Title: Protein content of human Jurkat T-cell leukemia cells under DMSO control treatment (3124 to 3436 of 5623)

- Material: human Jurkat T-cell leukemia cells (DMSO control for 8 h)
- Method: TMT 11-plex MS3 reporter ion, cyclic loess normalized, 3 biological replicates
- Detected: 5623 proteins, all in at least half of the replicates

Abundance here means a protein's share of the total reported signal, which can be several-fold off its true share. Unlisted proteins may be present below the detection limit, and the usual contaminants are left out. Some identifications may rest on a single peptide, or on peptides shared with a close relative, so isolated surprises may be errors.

gene,protein_id,protein,amount (ppm)
LYRM7,Q5U5X0,Complex III assembly factor LYRM7,17
DAXX,Q9UER7,Death domain-associated protein 6,17
ARHGAP19,Q14CB8,Rho GTPase-activating protein 19,17
RMDN2,Q96LZ7,Regulator of microtubule dynamics protein 2,17
TMEM70,Q9BUB7,"Transmembrane protein 70, mitochondrial",17
TARBP1,Q13395,tRNA (guanosine(18)-2'-O)-methyltransferase TARBP1,17
F8A1,P23610,40-kDa huntingtin-associated protein,17
RNF114,Q9Y508,E3 ubiquitin-protein ligase RNF114,17
COX15,Q7KZN9,Heme A synthase COX15,17
TM9SF2,Q99805,Transmembrane 9 superfamily member 2,17
GTF2A1,P52655,Transcription initiation factor IIA subunit 1,17
RPP38,P78345,Ribonuclease P protein subunit p38,17
CHMP7,Q8WUX9,Charged multivesicular body protein 7,17
MRPL30,Q8TCC3,Large ribosomal subunit protein uL30m,17
RPS19BP1,Q86WX3,Active regulator of SIRT1,17
HERC5,Q9UII4,E3 ISG15--protein ligase HERC5,17
DNAJB14,Q8TBM8,DnaJ homolog subfamily B member 14,17
RHOT2,Q8IXI1,Mitochondrial Rho GTPase 2,17
ZWINT,O95229,Outer kinetochore KNL1 complex subunit ZWINT,17
YTHDC1,Q96MU7,YTH domain-containing protein 1,17
ATP1A3,P13637,Sodium/potassium-transporting ATPase subunit alpha-3,17
ORC5,O43913,Origin recognition complex subunit 5,17
PPCS,Q9HAB8,Phosphopantothenate--cysteine ligase,17
MBD1,Q9UIS9,Methyl-CpG-binding domain protein 1,17
TMED5,Q9Y3A6,Transmembrane emp24 domain-containing protein 5,17
MOCS2,O96007,Molybdopterin synthase catalytic subunit,17
CERT1,Q9Y5P4,Ceramide transfer protein,17
RRP36,Q96EU6,Ribosomal RNA processing protein 36 homolog,17
WASF2,Q9Y6W5,Actin-binding protein WASF2,17
TXNL4B,Q9NX01,Thioredoxin-like protein 4B,17
PEX11B,O96011,Peroxisomal membrane protein 11B,17
FHIP2A,Q5W0V3,FHF complex subunit HOOK interacting protein 2A,17
NRF1,Q16656,Nuclear respiratory factor 1,17
THNSL1,Q8IYQ7,Threonine synthase-like 1,17
PRKAB1,Q9Y478,5'-AMP-activated protein kinase subunit beta-1,17
SURF6,O75683,Surfeit locus protein 6,17
RAB8B,Q92930,Ras-related protein Rab-8B,17
NBAS,A2RRP1,NBAS subunit of NRZ tethering complex,17
LGALS1,P09382,Galectin-1,17
NDE1,Q9NXR1,Nuclear distribution protein nudE homolog 1,17
VPS45,Q9NRW7,Vacuolar protein sorting-associated protein 45,17
STX18,Q9P2W9,Syntaxin-18,17
CNOT2,Q9NZN8,CCR4-NOT transcription complex subunit 2,17
VPS28,Q9UK41,Vacuolar protein sorting-associated protein 28 homolog,17
NFX1,Q12986,Transcriptional repressor NF-X1,16
CHP1,Q99653,Calcineurin B homologous protein 1,16
CKS2,P33552,Cyclin-dependent kinases regulatory subunit 2,16
PRPF18,Q99633,Pre-mRNA-splicing factor 18,16
DCTD,P32321,Deoxycytidylate deaminase,16
UBE2H,P62256,Ubiquitin-conjugating enzyme E2 H,16
PPP1R9B,Q96SB3,Neurabin-2,16
FIS1,Q9Y3D6,Mitochondrial fission 1 protein,16
INTS14,Q96SY0,Integrator complex subunit 14,16
HNRNPH2,P55795,Heterogeneous nuclear ribonucleoprotein H2,16
PCYT1A/PCYT1B,P49585,Choline-phosphate cytidylyltransferase A,16
ACADSB,P45954,"Short/branched chain specific acyl-CoA dehydrogenase, mitochondrial",16
SPC25,Q9HBM1,Kinetochore protein Spc25,16
OGT,O15294,UDP-N-acetylglucosamine--peptide N-acetylglucosaminyltransferase 110 kDa subunit,16
MRFAP1,Q9Y605,MORF4 family-associated protein 1,16
H3-3A,P84243,Histone H3.3,16
RFT1,Q96AA3,Man(5)GlcNAc(2)-PP-dolichol translocation protein RFT1,16
TUBB2B/TUBB2A,Q9BVA1,Tubulin beta-2B chain,16
MED16,Q9Y2X0,Mediator of RNA polymerase II transcription subunit 16,16
ERCC5,P28715,DNA excision repair protein ERCC-5,16
CLN5,O75503,Bis(monoacylglycero)phosphate synthase CLN5,16
CENPH,Q9H3R5,Centromere protein H,16
ITGAL,P20701,Integrin alpha-L,16
CYB5R4,Q7L1T6,Cytochrome b5 reductase 4,16
GPX1,P07203,Glutathione peroxidase 1,16
STK24,Q9Y6E0,Serine/threonine-protein kinase 24,16
TIMM9,Q9Y5J7,Mitochondrial import inner membrane translocase subunit Tim9,16
PTPN7,P35236,Tyrosine-protein phosphatase non-receptor type 7,16
PPP2R5A,Q15172,Serine/threonine-protein phosphatase 2A 56 kDa regulatory subunit alpha isoform,16
KAT7,O95251,Histone acetyltransferase KAT7,16
MAX,P61244,Protein max,16
ORC2,Q13416,Origin recognition complex subunit 2,16
TIMM21,Q9BVV7,Mitochondrial import inner membrane translocase subunit Tim21,16
ENSA,O43768,Alpha-endosulfine,16
SPIN1/SPIN3,Q9Y657,Spindlin-1,16
CTTN,Q14247,Src substrate cortactin,16
RASA2,Q15283,Ras GTPase-activating protein 2,16
SPEN,Q96T58,Msx2-interacting protein,16
TCF3,P15923,Transcription factor E2-alpha,16
FMNL1,O95466,Formin-like protein 1,16
CCDC93,Q567U6,Coiled-coil domain-containing protein 93,16
SETD7,Q8WTS6,Histone-lysine N-methyltransferase SETD7,16
SLC38A2,Q96QD8,Sodium-coupled neutral amino acid symporter 2,16
PXK,Q7Z7A4,PX domain-containing protein kinase-like protein,16
AATF,Q9NY61,Protein AATF,16
TMF1,P82094,TATA element modulatory factor,16
COMMD3,Q9UBI1,COMM domain-containing protein 3,16
TBC1D4,O60343,TBC1 domain family member 4,16
OGFR,Q9NZT2,Opioid growth factor receptor,16
RBM33,Q96EV2,RNA-binding protein 33,16
DBT,P11182,"Lipoamide acyltransferase component of branched-chain alpha-keto acid dehydrogenase complex, mitochondrial",16
BUD13,Q9BRD0,BUD13 homolog,16
GSK3B,P49841,Glycogen synthase kinase-3 beta,16
DCAF8,Q5TAQ9,DDB1- and CUL4-associated factor 8,16
KLK8,O60259,Kallikrein-8,16
ISCA2,Q86U28,"Iron-sulfur cluster assembly 2 homolog, mitochondrial",16
EXOSC2,Q13868,Exosome complex component RRP4,16
RTCA,O00442,RNA 3'-terminal phosphate cyclase,16
C2CD5,Q86YS7,C2 domain-containing protein 5,16
RCN1,Q15293,Reticulocalbin-1,16
FADD,Q13158,FAS-associated death domain protein,16
PHKB,Q93100,Phosphorylase b kinase regulatory subunit beta,16
MRPL57,Q9BQC6,Large ribosomal subunit protein mL63,16
PHF20L1,A8MW92,PHD finger protein 20-like protein 1,16
FKBP15,Q5T1M5,FK506-binding protein 15,16
STAT5B/STAT5A,P51692,Signal transducer and activator of transcription 5B,16
CTH,P32929,Cystathionine gamma-lyase,16
KRTCAP2,Q8N6L1,Dolichyl-diphosphooligosaccharide--protein glycosyltransferase subunit KCP2,16
YTHDC2,Q9H6S0,3'-5' RNA helicase YTHDC2,16
ZNF24,P17028,Zinc finger protein 24,16
MED21,Q13503,Mediator of RNA polymerase II transcription subunit 21,15
PPP2R5C,Q13362,Serine/threonine-protein phosphatase 2A 56 kDa regulatory subunit gamma isoform,15
MTOR,P42345,Serine/threonine-protein kinase mTOR,15
PNISR,Q8TF01,Arginine/serine-rich protein PNISR,15
WASH3P/WASH2P/WASHC1/…,C4AMC7,Putative WAS protein family homolog 3,15
IBA57,Q5T440,"Iron-sulfur cluster assembly factor IBA57, mitochondrial",15
C7orf25,Q9BPX7,UPF0415 protein C7orf25,15
LMO7,Q8WWI1,LIM domain only protein 7,15
FLOT1,O75955,Flotillin-1,15
MPI,P34949,Mannose-6-phosphate isomerase,15
TRMT1,Q9NXH9,tRNA (guanine(26)-N(2))-dimethyltransferase,15
MRPL47,Q9HD33,Large ribosomal subunit protein uL29m,15
GTSE1,Q9NYZ3,G2 and S phase-expressed protein 1,15
ORAI1,Q96D31,Calcium release-activated calcium channel protein 1,15
TAMM41,Q96BW9,"Phosphatidate cytidylyltransferase, mitochondrial",15
NFRKB,Q6P4R8,Nuclear factor related to kappa-B-binding protein,15
RAB4A/RAB4B,P20338,Ras-related protein Rab-4A,15
KIN,O60870,DNA/RNA-binding protein KIN17,15
TACO1,Q9BSH4,Translational activator of cytochrome c oxidase 1,15
MKRN2,Q9H000,E3 ubiquitin-protein ligase makorin-2,15
NFATC2IP,Q8NCF5,NFATC2-interacting protein,15
CAMSAP1,Q5T5Y3,Calmodulin-regulated spectrin-associated protein 1,15
GSDMD,P57764,Gasdermin-D,15
ACP2,P11117,Lysosomal acid phosphatase,15
MRPL40,Q9NQ50,Large ribosomal subunit protein mL40,15
PRKCH,P24723,Protein kinase C eta type,15
CRTAP,O75718,Cartilage-associated protein,15
NSD3,Q9BZ95,Histone-lysine N-methyltransferase NSD3,15
NEDD4,P46934,E3 ubiquitin-protein ligase NEDD4,15
SCRIB,Q14160,Protein scribble homolog,15
PGM2L1,Q6PCE3,"Glucose 1,6-bisphosphate synthase",15
RRAS2/RRAS,P62070,Ras-related protein R-Ras2,15
MED24,O75448,Mediator of RNA polymerase II transcription subunit 24,15
LACTB2,Q53H82,Endoribonuclease LACTB2,15
GBA1,P04062,Lysosomal acid glucosylceramidase,15
YIPF3,Q9GZM5,Protein YIPF3,15
DPM3,Q9P2X0,Dolichol-phosphate mannosyltransferase subunit 3,15
NARS2,Q96I59,Asparaginyl-tRNA synthetase,15
ZMYM4,Q5VZL5,Zinc finger MYM-type protein 4,15
L3MBTL2,Q969R5,Lethal(3)malignant brain tumor-like protein 2,15
THEM6,Q8WUY1,Protein THEM6,15
HMCES,Q96FZ2,Abasic site processing protein HMCES,15
ALG6,Q9Y672,"Dolichyl pyrophosphate Man9GlcNAc2 alpha-1,3-glucosyltransferase",15
FHL1,Q13642,Four and a half LIM domains protein 1,15
RAB3A,P20336,Ras-related protein Rab-3A,15
ACADS,P16219,"Short-chain specific acyl-CoA dehydrogenase, mitochondrial",15
RPE,Q96AT9,Ribulose-phosphate 3-epimerase,15
UFSP2,Q9NUQ7,Ufm1-specific protease 2,15
ELP6,Q0PNE2,Elongator complex protein 6,15
NUBP1,P53384,Cytosolic Fe-S cluster assembly factor NUBP1,15
VTI1A,Q96AJ9,Vesicle transport through interaction with t-SNAREs homolog 1A,15
RPF2,Q9H7B2,Ribosome production factor 2 homolog,15
VPS8,Q8N3P4,Vacuolar protein sorting-associated protein 8 homolog,15
CACTIN,Q8WUQ7,Splicing factor Cactin,15
MIA3,Q5JRA6,Transport and Golgi organization protein 1 homolog,15
MIS18A,Q9NYP9,Protein Mis18-alpha,15
NAA35,Q5VZE5,"N-alpha-acetyltransferase 35, NatC auxiliary subunit",15
IGLL1,P15814,Immunoglobulin lambda-like polypeptide 1,15
FAM91A1,Q658Y4,Protein FAM91A1,15
SLC35B2,Q8TB61,Adenosine 3'-phospho 5'-phosphosulfate transporter 1,15
PEX1,O43933,Peroxisomal ATPase PEX1,15
RSRC1,Q96IZ7,Serine/Arginine-related protein 53,15
HIP1R,O75146,Huntingtin-interacting protein 1-related protein,15
PDLIM7,Q9NR12,PDZ and LIM domain protein 7,15
MAP7D1,Q3KQU3,MAP7 domain-containing protein 1,15
SPAG5,Q96R06,Sperm-associated antigen 5,15
SAP130,Q9H0E3,Histone deacetylase complex subunit SAP130,15
EIPR1,Q53HC9,EARP and GARP complex-interacting protein 1,15
NDUFS4,O43181,"NADH dehydrogenase [ubiquinone] iron-sulfur protein 4, mitochondrial",15
ANAPC1,Q9H1A4,Anaphase-promoting complex subunit 1,15
NME4,O00746,"Nucleoside diphosphate kinase, mitochondrial",15
AAGAB,Q6PD74,Alpha- and gamma-adaptin-binding protein p34,15
LRRC20,Q8TCA0,Leucine-rich repeat-containing protein 20,15
CEP97,Q8IW35,Centrosomal protein of 97 kDa,14
MGST3,O14880,"Glutathione S-transferase 3, mitochondrial",14
MTCH1,Q9NZJ7,Mitochondrial carrier homolog 1,14
TSSC4,Q9Y5U2,U5 small nuclear ribonucleoprotein TSSC4,14
ERBIN,Q96RT1,Erbin,14
XRN1,Q8IZH2,5'-3' exoribonuclease 1,14
TMEM30A,Q9NV96,Cell cycle control protein 50A,14
N4BP1,O75113,NEDD4-binding protein 1,14
CHTF8,P0CG13,Chromosome transmission fidelity protein 8 homolog,14
AFF4,Q9UHB7,AF4/FMR2 family member 4,14
ORMDL2/ORMDL1/ORMDL3,Q53FV1,ORM1-like protein 2,14
CSNK1D,P48730,Casein kinase I isoform delta,14
SLC1A4,P43007,Neutral amino acid transporter A,14
SENP3,Q9H4L4,Sentrin-specific protease 3,14
CD1B,P29016,T-cell surface glycoprotein CD1b,14
ATP6V0A1,Q93050,V-type proton ATPase 116 kDa subunit a 1,14
TOLLIP,Q9H0E2,Toll-interacting protein,14
PRPSAP1,Q14558,Phosphoribosyl pyrophosphate synthase-associated protein 1,14
UBE2A,P49459,Ubiquitin-conjugating enzyme E2 A,14
ITSN2,Q9NZM3,Intersectin-2,14
E2F4,Q16254,Transcription factor E2F4,14
TRAPPC8,Q9Y2L5,Trafficking protein particle complex subunit 8,14
TBC1D10B,Q4KMP7,TBC1 domain family member 10B,14
DCAF1,Q9Y4B6,DDB1- and CUL4-associated factor 1,14
RIGI,O95786,Antiviral innate immune response receptor RIG-I,14
MED20,Q9H944,Mediator of RNA polymerase II transcription subunit 20,14
RABL6,Q3YEC7,Rab-like protein 6,14
TRIM32,Q13049,E3 ubiquitin-protein ligase TRIM32,14
POFUT1,Q9H488,GDP-fucose protein O-fucosyltransferase 1,14
VPS33B,Q9H267,Vacuolar protein sorting-associated protein 33B,14
THAP11,Q96EK4,THAP domain-containing protein 11,14
NOSIP,Q9Y314,Nitric oxide synthase-interacting protein,14
TAP2,Q03519,Antigen peptide transporter 2,14
ECSIT,Q9BQ95,"Evolutionarily conserved signaling intermediate in Toll pathway, mitochondrial",14
USP4,Q13107,Ubiquitin carboxyl-terminal hydrolase 4,14
PREPL,Q4J6C6,Prolyl endopeptidase-like,14
NCEH1,Q6PIU2,Neutral cholesterol ester hydrolase 1,14
ARL2BP,Q9Y2Y0,ADP-ribosylation factor-like protein 2-binding protein,14
FBXL18,Q96ME1,F-box/LRR-repeat protein 18,14
EPN1,Q9Y6I3,Epsin-1,14
CCDC51,Q96ER9,Mitochondrial potassium channel,14
TAF10,Q12962,Transcription initiation factor TFIID subunit 10,14
ADO,Q96SZ5,2-aminoethanethiol dioxygenase,14
NFKBIB,Q15653,NF-kappa-B inhibitor beta,14
EXOSC4,Q9NPD3,Exosome complex component RRP41,14
DDX11L8/DDX12P,A8MPP1,Putative ATP-dependent DNA helicase DDX11-like protein 8,14
SIVA1,O15304,Apoptosis regulatory protein Siva,14
CRK,P46108,Adapter molecule crk,14
PARL,Q9H300,"Presenilin-associated rhomboid-like protein, mitochondrial",14
TEX30,Q5JUR7,Testis-expressed protein 30,14
SHTN1,A0MZ66,Shootin-1,14
DNAJB12,Q9NXW2,DnaJ homolog subfamily B member 12,14
RPAP1,Q9BWH6,RNA polymerase II-associated protein 1,14
FAM120B,Q96EK7,Constitutive coactivator of peroxisome proliferator-activated receptor gamma,14
GGA3,Q9NZ52,ADP-ribosylation factor-binding protein GGA3,14
STK38,Q15208,Serine/threonine-protein kinase 38,14
DNAJC17,Q9NVM6,DnaJ homolog subfamily C member 17,14
WASF1,Q92558,Actin-binding protein WASF1,14
ERGIC2,Q96RQ1,Endoplasmic reticulum-Golgi intermediate compartment protein 2,14
GET4,Q7L5D6,Golgi to ER traffic protein 4 homolog,14
UBE3C,Q15386,Ubiquitin-protein ligase E3C,14
PAIP1,Q9H074,Polyadenylate-binding protein-interacting protein 1,14
UBE2F,Q969M7,NEDD8-conjugating enzyme UBE2F,14
KAT8,Q9H7Z6,Histone acetyltransferase KAT8,14
TMEM201,Q5SNT2,Transmembrane protein 201,14
TOE1,Q96GM8,Target of EGR1 protein 1,14
EP400,Q96L91,E1A-binding protein p400,14
GUK1,Q16774,Guanylate kinase,14
ACSL4,O60488,Long-chain-fatty-acid--CoA ligase 4,14
PHACTR4,Q8IZ21,Phosphatase and actin regulator 4,14
SCD5,Q86SK9,Stearoyl-CoA desaturase 5,14
GEMIN8,Q9NWZ8,Gem-associated protein 8,14
TAOK1,Q7L7X3,Serine/threonine-protein kinase TAO1,14
RSF1,Q96T23,Remodeling and spacing factor 1,14
TK1,P04183,"Thymidine kinase, cytosolic",14
NCOR1,O75376,Nuclear receptor corepressor 1,13
SPCS1,Q9Y6A9,Signal peptidase complex subunit 1,13
SIT1,Q9Y3P8,Signaling threshold-regulating transmembrane adapter 1,13
ZCCHC3,Q9NUD5,Zinc finger CCHC domain-containing protein 3,13
FRG1,Q14331,Protein FRG1,13
GDAP2,Q9NXN4,Ganglioside-induced differentiation-associated protein 2,13
COPS7A,Q9UBW8,COP9 signalosome complex subunit 7a,13
TRBC1/TRB/TRBC2,P01850,T cell receptor beta constant 1,13
BIN2,Q9UBW5,Bridging integrator 2,13
ATXN7L3B,Q96GX2,Ataxin-7-like protein 3B,13
IFT122,Q9HBG6,Intraflagellar transport protein 122 homolog,13
MTIF2,P46199,"Translation initiation factor IF-2, mitochondrial",13
MED4,Q9NPJ6,Mediator of RNA polymerase II transcription subunit 4,13
ACTR10,Q9NZ32,Actin-related protein 10,13
URI1,O94763,Unconventional prefoldin RPB5 interactor 1,13
PRXL2A,Q9BRX8,Peroxiredoxin-like 2A,13
DNAJA3,Q96EY1,"DnaJ homolog subfamily A member 3, mitochondrial",13
WDR55,Q9H6Y2,WD repeat-containing protein 55,13
NDUFB1,O75438,NADH dehydrogenase [ubiquinone] 1 beta subcomplex subunit 1,13
HIRA,P54198,Protein HIRA,13
FBXO4,Q9UKT5,F-box only protein 4,13
NISCH,Q9Y2I1,Nischarin,13
DUSP12,Q9UNI6,Dual specificity protein phosphatase 12,13
RDH14,Q9HBH5,Retinol dehydrogenase 14,13
POU2F1/POU2F2,P14859,"POU domain, class 2, transcription factor 1",13
CETN3,O15182,Centrin-3,13
L2HGDH,Q9H9P8,"L-2-hydroxyglutarate dehydrogenase, mitochondrial",13
ATRX,P46100,Transcriptional regulator ATRX,13
ITGA6,P23229,Integrin alpha-6,13
POLD2,P49005,DNA polymerase delta subunit 2,13
MDP1,Q86V88,Magnesium-dependent phosphatase 1,13
AP1S2,P56377,AP-1 complex subunit sigma-2,13
CLSPN,Q9HAW4,Claspin,13
YTHDF1,Q9BYJ9,YTH domain-containing family protein 1,13
ATP5PF,P18859,"ATP synthase peripheral stalk subunit F6, mitochondrial",13
TTC39C,Q8N584,Tetratricopeptide repeat protein 39C,13
C1orf52,Q8N6N3,UPF0690 protein C1orf52,13
RGS14,O43566,Regulator of G-protein signaling 14,13
BRI3BP,Q8WY22,BRI3-binding protein,13
PTBP3,O95758,Polypyrimidine tract-binding protein 3,13
CMTR2,Q8IYT2,Cap-specific mRNA (nucleoside-2'-O-)-methyltransferase 2,13
C19orf47,Q8N9M1,Uncharacterized protein C19orf47,13
RMND5A,Q9H871,E3 ubiquitin-protein transferase RMND5A,13
DUS2,Q9NX74,tRNA-dihydrouridine(20) synthase [NAD(P)+]-like,13
FBXO5,Q9UKT4,F-box only protein 5,13
LACTB,P83111,"Serine beta-lactamase-like protein LACTB, mitochondrial",13
IKBKB,O14920,Inhibitor of nuclear factor kappa-B kinase subunit beta,13
RBM6,P78332,RNA-binding protein 6,13
GTF3C5,Q9Y5Q8,General transcription factor 3C polypeptide 5,13
RPUSD2,Q8IZ73,Pseudouridylate synthase RPUSD2,13
ACBD6,Q9BR61,Acyl-CoA-binding domain-containing protein 6,13